# Bos taurus CYSTM1 (Cysteine-rich and transmembrane domain-containing protein 1) [Q32LK2]

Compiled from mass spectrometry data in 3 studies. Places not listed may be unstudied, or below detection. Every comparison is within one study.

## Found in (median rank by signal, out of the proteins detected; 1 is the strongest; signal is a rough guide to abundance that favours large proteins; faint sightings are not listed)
• milk somatic cells; rank 420 of 1500 (1 study)
• kidney; rank 3600 of 5200 (1 study)

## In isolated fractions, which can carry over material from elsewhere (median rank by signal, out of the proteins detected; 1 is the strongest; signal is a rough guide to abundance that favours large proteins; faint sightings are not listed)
• seminal plasma, extracellular vesicles; rank 160 of 1800 (1 study)